Mus musculus Protein arginine N-methyltransferase 2 (Prmt2)

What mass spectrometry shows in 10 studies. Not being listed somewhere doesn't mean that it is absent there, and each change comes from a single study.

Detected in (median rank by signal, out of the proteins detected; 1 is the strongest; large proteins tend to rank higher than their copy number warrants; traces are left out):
* midbrain: no. 2700 of 5100 (1 study)
* striatum: no. 3400 of 5100 (1 study)
* lung: no. 4700 of 8300 (2 studies, 3800 to 5600)
* cortical neurons: no. 4600 of 6900 (1 study)
* hypothalamus: no. 4700 of 7100 (3 studies, 2700 to 4900)
* primary neurons: no. 5900 of 9200 (1 study)

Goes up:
* dietary restriction vs ad libitum feeding, in small intestinal crypts of young mice: 1.6× (n=4)

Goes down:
* GLP-1RA vs vehicle, in hypothalamus of male diet-induced obese C57BL/6J mice: 1.7× (n=5)